PDPK1 (3-phosphoinositide-dependent protein kinase 1), Arabidopsis thaliana [Q9XF67]

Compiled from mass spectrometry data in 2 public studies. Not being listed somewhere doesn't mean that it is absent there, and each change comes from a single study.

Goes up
  seeds of Arabidopsis thaliana accession Col-0 | imbibed (48 h) vs after-ripened seeds, monosomal fraction | 4.1x (n=3)

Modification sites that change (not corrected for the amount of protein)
  S382 and/or S385 phosphorylation (Q9XF67): Arabidopsis thaliana suspension cell cultures | phosphate vs phosphate-starved | 2.9x higher (n=4)
  S382 and/or S385 phosphorylation (Q9XF67): Arabidopsis thaliana suspension cell cultures | phosphate vs phosphite | 2.8x higher (n=3)